## ATP1B2 – Sodium/potassium-transporting ATPase subunit beta in Macaca fascicularis

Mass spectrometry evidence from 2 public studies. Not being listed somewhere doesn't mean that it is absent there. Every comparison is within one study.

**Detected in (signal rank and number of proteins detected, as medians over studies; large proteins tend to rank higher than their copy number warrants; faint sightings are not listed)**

  spinal cord; rank 240 of 5200 (1 study)
  cerebral cortex; rank 260 of 5300 (1 study)

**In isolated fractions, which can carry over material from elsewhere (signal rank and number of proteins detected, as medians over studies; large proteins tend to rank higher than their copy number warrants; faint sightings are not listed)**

  cerebral cortex, synaptosomes; rank 250 of 7900 (1 study)